Title: Brain biogenic amines in new foragers versus newly emerged honeybee (Apis mellifera) workers

New foragers, caught one to two days after they started leaving the hive to collect food, were compared with workers on their day of emergence. Pooled brains were analysed by targeted LC-MS/MS for six biogenic amines and related metabolites, including octopamine, tyramine, dopamine, serotonin and kynurenine. The forager and newly emerged groups differ in age, behaviour, diet and gut microbiota at the same time.

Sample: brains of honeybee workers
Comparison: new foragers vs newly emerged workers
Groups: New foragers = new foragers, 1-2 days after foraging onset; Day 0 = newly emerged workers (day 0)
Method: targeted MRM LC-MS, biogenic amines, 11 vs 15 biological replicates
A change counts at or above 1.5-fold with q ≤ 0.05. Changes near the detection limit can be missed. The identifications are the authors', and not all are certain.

Of 6 compounds tested, none was higher and 4 lower in “New foragers” than in “Day 0”.

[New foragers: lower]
Tyramine; 3.4x
Dopamine; 2.1x
Kynurenine; 1.8x
Octopamine; 1.7x

Tyramine, dopamine and octopamine are lower in new foragers, as is kynurenine from the tryptophan pathway. Foragers were obtained almost entirely from two of the three hives.